Caenorhabditis elegans ncam-1, NCAM (Neural cell adhesion molecule) homolog

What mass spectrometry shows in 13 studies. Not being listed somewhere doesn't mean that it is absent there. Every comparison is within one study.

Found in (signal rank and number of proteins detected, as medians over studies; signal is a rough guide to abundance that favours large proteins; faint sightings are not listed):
whole animal  no. 2200 of 5000 (3 studies, 1700 to 2700)
whole organism  no. 2400 of 5100 (3 studies, 2100 to 2800)
young adult  no. 2400 of 5200 (2 studies, 2100 to 2700)

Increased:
day 6 vs day 0, wild type — insoluble protein aggregates from Caenorhabditis elegans — 2-fold (n=3)
added Sip1 vs no added chaperone — insoluble fraction of lysate from non-synchronized hsp-17 deletion Caenorhabditis elegans heated at 37 °C — 1.8-fold (n=4)
adult day 12 vs adult day 2, both control RNAi — whole adult Caenorhabditis elegans worms fed E. coli HT115 — 1.9-fold (n=5)
200 µg/mL silica nanoparticles vs water mock control — whole 4-day-old adult Caenorhabditis elegans EG1285 unc-47p::GFP GABAergic reporter worms — 2.1-fold (n=6)

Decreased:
day 5 vs day 1 of adulthood, wild type — whole adult C. elegans worms — 1.5-fold (n=4)